== TENM4 Teneurin-4, Homo sapiens ==

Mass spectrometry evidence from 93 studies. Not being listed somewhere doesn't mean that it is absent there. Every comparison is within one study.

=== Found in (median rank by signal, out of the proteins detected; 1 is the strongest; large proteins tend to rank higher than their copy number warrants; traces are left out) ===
iPSC-derived cortical neurons [rank 450 of 4600 (1 study)]
ARPE-19 cells [rank 850 of 8300 (1 study)]
TT cells [rank 1100 of 8100 (1 study)]
prefrontal cortex [rank 1400 of 8500 (1 study)]
Mast97 cells [rank 1700 of 8700 (1 study)]
renal proximal tubular epithelial cells (Homo sapiens with BK polyomavirus) [rank 1600 of 7500 (1 study)]
renal proximal tubular epithelial cells [rank 1700 of 7500 (1 study)]
iPSC-derived neural cells [rank 1700 of 8300 (1 study)]
brain organoids (Homo sapiens with Oropouche virus) [rank 1500 of 5200 (1 study)]
proximal tubular epithelial cells [rank 1700 of 6400 (1 study)]
MAST109 cells [rank 2200 of 8700 (1 study)]
COR-L24 cells [rank 2300 of 8500 (1 study)]
cortical organoids [rank 2000 of 5500 (2 studies, 1200 to 2700)]
NB1 cells [rank 2400 of 8300 (2 studies, 840 to 4000)]
hippocampal graft (Homo sapiens with Mus musculus) [rank 2400 of 7600 (1 study)]
foreskin fibroblasts [rank 2800 of 8800 (1 study)]
anterior lens capsule [rank 2300 of 5500 (1 study)]
iPSC-derived cardioids [rank 2200 of 4600 (1 study)]
embryonic stem cells [rank 3100 of 8900 (1 study)]
CA1 region of hippocampus [rank 2500 of 5300 (1 study)]
induced neurons [rank 3000 of 7600 (3 studies, 1900 to 3900)]
cerebral cortex [rank 2500 of 5500 (1 study)]
iPSC-derived astrocytes [rank 2900 of 6800 (4 studies, 2800 to 3000)]
iPSC-derived midbrain progenitor cells [rank 3000 of 6700 (1 study)]
high-grade glioma [rank 2500 of 4600 (1 study)]
KCNR cells [rank 3500 of 8700 (1 study)]
iPSC-derived neuronal cells [rank 3300 of 7600 (1 study)]
telencephalic organoids [rank 3000 of 5900 (1 study)]
SH-SY5Y cells [rank 3400 of 7500 (10 studies, middle half 3200 to 4000)]
cerebral organoids [rank 3400 of 7200 (4 studies, 2500 to 3600)]
cultured adipocytes [rank 3100 of 6000 (1 study)]
medulloblastoma tumor [rank 3600 of 8300 (1 study)]
BE(2)-C cells [rank 3500 of 7400 (1 study)]
Merkel cell carcinoma xenograft tumor (Homo sapiens with Mus musculus) [rank 4200 of 11000 (1 study)]
temporal cortex [rank 2900 of 4800 (2 studies, 2800 to 3000)]
craniopharyngioma [rank 3000 of 5300 (1 study)]
white matter [rank 3500 of 6900 (1 study)]
lentoid bodies [rank 3900 of 8700 (1 study)]
hippocampus [rank 3000 of 5000 (2 studies, 2900 to 3200)]
brain [rank 3000 of 5100 (1 study)]
mesenchymal stem cells [rank 3400 of 6300 (1 study)]
entorhinal cortex [rank 3000 of 4800 (1 study)]
perirhinal cortex [rank 3100 of 4900 (1 study)]
medulloblastoma [rank 4000 of 7700 (2 studies, 3600 to 4400)]
KURAMOCHI cells [rank 3300 of 5100 (1 study)]
embryoid bodies [rank 3300 of 4700 (1 study)]
iPSC-derived dopaminergic neurons [rank 4500 of 8800 (1 study)]
iPSC-derived neurons [rank 4300 of 7500 (4 studies, 2000 to 5100)]
stem cell-derived cerebral organoids [rank 3700 of 5600 (1 study)]
T-ALL cells [rank 4500 of 7500 (1 study)]
N/TERT-1 keratinocytes [rank 4300 of 6900 (1 study)]
midbrain organoids [rank 4100 of 6300 (1 study)]
iPSC-derived cardiomyocytes [rank 4900 of 8600 (2 studies, 4300 to 5500)]
kidney tubular epithelial cells [rank 5200 of 9200 (1 study)]
urothelial cells (Homo sapiens with BK polyomavirus) [rank 5200 of 7500 (1 study)]
urothelial cells [rank 5200 of 7500 (1 study)]
ovarian tumor [rank 5600 of 8100 (2 studies, 5100 to 6200)]
HT-1080 cells [rank 6100 of 8900 (1 study)]

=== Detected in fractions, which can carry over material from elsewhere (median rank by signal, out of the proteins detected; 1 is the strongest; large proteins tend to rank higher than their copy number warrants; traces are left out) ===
SUP-B15 cells, cell surface [rank 57 of 2300 (1 study)]
angular gyrus, sarkosyl-insoluble fraction [rank 120 of 7500 (1 study)]
REH cells, cell surface [rank 90 of 2300 (1 study)]
pancreatic stellate cells, cell surface [rank 170 of 1800 (1 study)]
B-ALL cell lines, cell surface [rank 140 of 750 (1 study)]
N/TERT keratinocytes, cell surface [rank 280 of 2800 (1 study)]
SEM cells, cell surface [rank 330 of 2400 (1 study)]
NBL-S cells, plasma membrane [rank 570 of 4800 (1 study)]
iPSC-derived astrocytes, extracellular vesicles [rank 540 of 2700 (1 study)]
SH-SY5Y cells, cell surface [rank 530 of 2300 (1 study)]
SH-SY5Y cells, plasma membrane [rank 890 of 4600 (1 study)]
cerebral cortex, synaptoneurosomes [rank 1100 of 5400 (1 study)]
neuroblastoma xenograft, plasma membrane [rank 1200 of 4200 (1 study)]
engineered vascular tissue, soluble extract [rank 1700 of 8100 (1 study)]
SK-N-BE(2)-C cells, plasma membrane [rank 1400 of 4900 (1 study)]

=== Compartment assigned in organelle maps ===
plasma membrane [SGBS adipocytes, iNeurons]

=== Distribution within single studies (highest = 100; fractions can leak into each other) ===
embryoid bodies 100, foreskin fibroblasts 51, embryonic stem cells 43
SUP-B15 cells cell surface 100, REH cells cell surface 87, SEM cells cell surface 11, TOM-1 cells cell surface 3, down to BEL-1 cells cell surface 1
P30-OHKUBO cells 100, 697 cells 98, LC4-1 cells 73, Kasumi-9 cells 71, down to MOLT-14 cells 6
TT cells 100, COR-L24 cells 39, KYSE-270 cells 2, SU.86.86 cells 2

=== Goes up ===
day 25 vs day 0 of differentiation [human cerebral organoids derived from stem cells]: 1.7× (n=4)
day 43 vs day 0 of differentiation [human cerebral organoids derived from stem cells]: 2.2× (n=4)
day 70 vs day 0 of differentiation [human cerebral organoids derived from stem cells]: 1.9× (n=4)
day 120 vs day 0 of differentiation [human cerebral organoids derived from stem cells]: 1.5× (n=4)
cortical organoids (IDMA medium) vs undifferentiated iPSCs [10-week cortical organoids differentiated from human induced pluripotent stem cells vs human induced pluripotent stem cells (UCLiOO017-A-1 line)]: quantified only in IDMA organoid (n=3)
cortical organoids (BrainPhys medium) vs undifferentiated iPSCs [10-week cortical organoids differentiated from human induced pluripotent stem cells vs human induced pluripotent stem cells (UCLiOO017-A-1 line)]: quantified only in BrainPhys organoid (n=3)
14 days of differentiation (PBS) vs undifferentiated [human neural stem cells differentiated in culture for 14 days vs human neural stem cells in culture]: 2.8× (n=3)
embryoid body differentiation vs undifferentiated stem cells [embryoid bodies differentiated from human H9 embryonic stem cells vs human H9 embryonic stem cells]: 1.3× (n=3)
embryoid body differentiation vs undifferentiated stem cells [embryoid bodies differentiated from human HS980 embryonic stem cells vs human HS980 embryonic stem cells]: 2.2× (n=3)
doxycycline-induced AFG3L2 E408Q vs uninduced (DMSO) [human HEK cells with inducible His-tagged AFG3L2]: 1.6× (n=5)
doxycycline-induced SPG7 E409Q vs uninduced (DMSO) [human HEK cells with inducible His-tagged SPG7]: 2.9× (n=5)
replicative senescent vs proliferative, both ATP-supplemented [NP-40-soluble fraction of human IMR90 lung fibroblasts]: 1.6× (n=4)
serum starvation (0.01% FBS, 1 day) vs complete medium [proliferative early-passage human IMR90 lung fibroblasts]: 2.5× (n=3)
replicative senescence vs proliferative [human IMR90 lung fibroblasts]: 1.6× (n=4)
Ngn2-induced neurons (18 days) vs hiPSCs [human hiPSC-derived Ngn2-induced neurons vs human hiPSCs]: 8.7× (n=2)
day 1 vs day 0 of neuronal differentiation [H9 human embryonic stem cells differentiating into induced neurons by NGN2 induction]: 1.7× (n=2)
day 2 vs day 0 of neuronal differentiation [H9 human embryonic stem cells differentiating into induced neurons by NGN2 induction]: 4.4× (n=2)
day 4 vs day 0 of neuronal differentiation [H9 human embryonic stem cells differentiating into induced neurons by NGN2 induction]: 7.8× (n=2)
day 6 vs day 0 of neuronal differentiation [H9 human embryonic stem cells differentiating into induced neurons by NGN2 induction]: 13× (n=2); this study has 3 more such comparisons
9 days of differentiation vs undifferentiated iPSCs [human iPSC-derived NGN2-induced glial-free excitatory neurons (igNeurons) differentiated from iPSCs]: quantified only in Day 9 (n=3)
day 15 vs day 9 of differentiation [human iPSC-derived NGN2-induced glial-free excitatory neurons (igNeurons) differentiated from iPSCs]: 2.5× (n=3)
day 40 neurons vs undifferentiated iPSCs [human iPSC-derived NGN2-induced glial-free excitatory neurons (igNeurons) differentiated from iPSCs]: quantified only in Day 40 (n=3)
day 7 of neuronal induction vs undifferentiated iPSCs [human iPSC-derived cells carrying doxycycline-inducible NGN2, cultured feeder-free]: 6.6× (n=3)
day 14 of neuronal induction vs undifferentiated iPSCs [human iPSC-derived cells carrying doxycycline-inducible NGN2, cultured feeder-free]: 10× (n=3)
day 3 of neuronal differentiation vs undifferentiated iPSCs [human KOLF2.1J iPSCs differentiated into neurons in culture]: 3.3× (n=5)
day 7 of neuronal differentiation vs undifferentiated iPSCs [human KOLF2.1J iPSCs differentiated into neurons in culture]: 6.1× (n=5)
day 10 of neuronal differentiation vs undifferentiated iPSCs [human KOLF2.1J iPSCs differentiated into neurons in culture]: 6.6× (n=5)
day 14 of neuronal differentiation vs undifferentiated iPSCs [human KOLF2.1J iPSCs differentiated into neurons in culture]: 9.1× (n=5); this study has 2 more such comparisons
day 13 of differentiation vs day 0 iPSCs [human Ff-I01 iPSCs differentiated into hepatocyte-like cells in 2D culture]: 5.2× (n=3)
squamous cell carcinoma vs adenocarcinoma [early-stage non-small cell lung cancer tumours]: 1.4× (n=32)
ALKAL2 with lorlatinib vs ALKAL2 alone, 24 h [human NB1 neuroblastoma cells]: 1.5× (n=2)
day 3 vs day 0 of neuronal induction, 2D culture [human ReNcell neural stem cells differentiated into neurons]: 1.7× (n=2)
day 8 vs day 0 of neuronal induction, 2D culture [human ReNcell neural stem cells differentiated into neurons]: 2.6× (n=2)
day 18 vs day 0 of neuronal induction, 2D culture [human ReNcell neural stem cells differentiated into neurons]: 2.9× (n=2)
day 8 vs day 0 of neuronal induction, 3D culture [human ReNcell neural stem cells differentiated into neurons]: 2.4× (n=2)
day 18 vs day 0 of neuronal induction, 3D culture [human ReNcell neural stem cells differentiated into neurons]: 2.9× (n=2)
10 µM TBBPA vs DMSO (4 days) [in vitro differentiated human SGBS adipocytes]: 2.1× (n=4)
10 µM TCBPA vs DMSO (4 days) [in vitro differentiated human SGBS adipocytes]: 2× (n=4)
10 µM TBBPA vs DMSO (8 days) [in vitro differentiated human SGBS adipocytes]: 2.3× (n=4)
10 µM TCBPA vs DMSO (8 days) [in vitro differentiated human SGBS adipocytes]: 3.1× (n=4)
heterozygous USP7 knockout vs wild type, undifferentiated [human SH-SY5Y neuroblastoma cells]: 1.8× (n=3)
retinoic acid then retinoic acid plus TPA in 10% FBS for 6 days vs undifferentiated [human SH-SY5Y neuroblastoma cells]: 1.5× (n=3)
1 day vs 0 min of differentiation [human pluripotent stem cells differentiating into cerebral organoids]: 1.4× (n=4)
8 days vs 0 min of differentiation [human pluripotent stem cells differentiating into cerebral organoids]: 1.4× (n=4)

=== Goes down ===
NCGC-6782 (1 µM, 24 h) vs DMSO [human HT-1080 cells]: 2.9× (n=4)
TNFα and IL-1β stimulation (14 days) vs unstimulated [small extracellular vesicles from the supernatant of human iPSC-derived astrocytes]: 2.3× (n=5)
day 60 vs day 5 of maturation, cTnC D65A mutant [human iPSC-derived cardiomyocytes]: quantified only in D65A day 5 (n=3)
heterozygous USP7 knockout vs wild type, differentiated [human SH-SY5Y neuroblastoma cells]: 1.6× (n=3)

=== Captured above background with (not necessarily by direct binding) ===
miniTurbo-CSNK1G3 (30 min biotin) vs miniTurbo-V5 alone (60 min biotin) [streptavidin pull-downs from human HEK293T cells]: quantified only in CK1γ3 bait (n=3)
PRICKLE3 miniTurboID vs miniTurboID alone [streptavidin pull-downs of biotinylated proteins from human HEK293 T-REx cells expressing miniTurboID-V5]: 3.6× (n=5)

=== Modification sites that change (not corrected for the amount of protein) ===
S113 phosphorylation (Q6N022): differentiated adipocytes (solvent) vs preadipocytes [differentiated human SGBS adipocytes at day 12 vs human SGBS preadipocytes]: quantified only in solvent (n=4)
T23 phosphorylation (Q6N022): differentiated adipocytes (solvent) vs preadipocytes [differentiated human SGBS adipocytes at day 12 vs human SGBS preadipocytes]: quantified only in solvent (n=4)